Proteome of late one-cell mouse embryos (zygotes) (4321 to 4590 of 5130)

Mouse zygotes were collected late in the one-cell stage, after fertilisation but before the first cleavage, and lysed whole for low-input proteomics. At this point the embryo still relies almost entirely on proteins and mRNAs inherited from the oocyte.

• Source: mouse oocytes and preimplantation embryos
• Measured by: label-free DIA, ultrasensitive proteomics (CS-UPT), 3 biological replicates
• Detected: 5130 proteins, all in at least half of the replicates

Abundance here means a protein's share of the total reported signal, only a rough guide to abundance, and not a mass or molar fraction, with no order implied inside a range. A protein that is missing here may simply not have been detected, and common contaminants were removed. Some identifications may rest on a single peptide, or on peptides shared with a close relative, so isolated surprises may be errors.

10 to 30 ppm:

• Acp5
• Alyref
• Amt
• Anxa11
• Aplp2
• Arl6
• Arnt
• Atrn
• Baz1a
• Baz2a
• Blvrb
• Cbl
• Ccdc43
• Cd9
• Cdc27
• Cep170
• Cetn3
• Chka
• Chtf18
• Ciao2a
• Cstb
• Cstf2t
• Ctnnbl1
• Dgkd
• Dgke
• Dis3l2
• Dnm3
• Ecd
• Eif4e2
• Emc3
• FAM120A
• Fam185a
• Fech
• Fmnl2
• Fnip1
• Fsd1l
• Gid8
• Gimap5/Gimap3
• Gins4
• Gna13
• Gpat3
• Gpbp1
• Gpx6
• Gtf2f2
• H2ax
• H2bc18
• H6pd
• Idi1
• Ilvbl
• Kcnh3
• Klhdc4
• Maoa
• Mboat2
• Memo1
• Mettl3
• Mettl6
• Mki67
• Mllt3
• Mms22l
• Mrpl2
• Mrpl23
• Mrpl50
• Mvd
• Naa20
• Ncbp1
• Nde1
• Nelfa
• Nit1
• Nsrp1
• Ormdl1/Ormdl2
• Pard6b
• Patl2
• Pde1b
• Pgam2
• Pmvk
• Polr2e
• Ppp4c
• Prkab1
• Purb
• Rad18
• Ranbp10
• Rgs2
• Rnaseh1
• Rnf40
• Rrn3
• Rsrc1
• Sf3b4
• Sfxn1
• Sgo2a
• Sh3bgrl2
• Shmt1
• Slc25a13
• Slc26a6
• Smpd1
• Sprtn
• Sts
• Suclg2
• Tada1
• Taf6
• Taf9
• Tbc1d20
• Tbce
• Tbl2
• Timm21
• Tmem214
• Tom1l1
• Tor1a
• Traf2
• Trir
• Troap
• Tspan9
• Tubgcp2
• Ube2q1
• Utp20
• Vkorc1l1
• Wasf1
• Zap70
• Znf131

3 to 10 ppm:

• Acaca
• Acox1
• Adnp
• Akap13
• Ank3
• Anp32e
• Arid1a
• Atf7ip
• Atpsckmt
• Aup1
• Bckdha
• Blm
• Bphl
• Ccnb2
• Cdc23
• Cdk7
• Cdr2
• Cep131
• Cmtm6
• Cnot4
• Crebbp
• Ctnna2
• Ddx47
• Dhx8
• Dmxl2
• Dnajb2
• Eci2
• Edem2
• Elp4
• Emb
• Emc1
• Ercc6l
• Esco2
• Exosc10
• Eya3
• Fam210a
• Fchsd1
• Fgf1
• Fhit
• Gabpb1
• Gatad2a
• Gins2
• Got2
• Gpd2
• Grwd1
• Gtf2e2
• Gtf2i
• Heatr5a
• Hip1
• Hnrnpll
• Hsd3b1
• Ift25
• Il6st
• Katnbl1
• Kbtbd4
• Kdm5c
• Klhl28
• Kmt2d
• Lamp2
• Limd1
• Lin54
• Lpcat3
• Lpp
• Lyst
• Marchf7
• Mbd3
• Mcm10
• Med1
• Mfap2
• Mgmt
• Mlst8
• Mon1a
• Mrpl1
• Mrpl33
• Mrps7
• Mtfmt
• Mtfr1
• Naaa
• Ndufaf6
• Ngrn
• Nhp2
• Nmt2
• Nudt2
• Orc5
• Oxnad1
• Pdcd11
• Pdcl3
• Pds5a
• Phf8
• Pip4k2b
• Pla2g12a
• Plekha1
• Poc1a
• Poglut1
• Polr2k
• Polrmt
• Pou2f1
• Ppp4r3a
• Ppp6r2
• Prep
• Prp4k
• Prpf38a
• Prps1
• Ptdss1
• Q6PIU9, Uncharacterized protein FLJ45252 homolog
• Q8VE95, UPF0598 protein C8orf82 homolog
• Q9CYI0, Protein Njmu-R1
• Rab11fip5
• Rbm18
• Rbm44
• Rhobtb1
• Rhog
• Rif1
• Rogdi
• Rprd2
• Rras
• Saal1
• Scap
• Sde2
• Senp1
• Setd1a
• Sft2d3
• Shoc2
• Slc25a25
• Slc2a3
• Slc38a9
• Sntb2
• Stam
• Swap70
• Taf10
• Tdrd12
• Tenm1
• Tfcp2l1
• Tgoln1/Tgoln2
• Tmem184c
• Tmem231
• Tmod2
• Tnrc6b
• Tns3
• Trim24
• Tspyl4
• Ube2c
• Ubr5
• Ugcg
• Usp20
• Vps18
• Vps36
• Vrtn
• Yif1a
• Zcchc2
• Zfyve1
• Znf511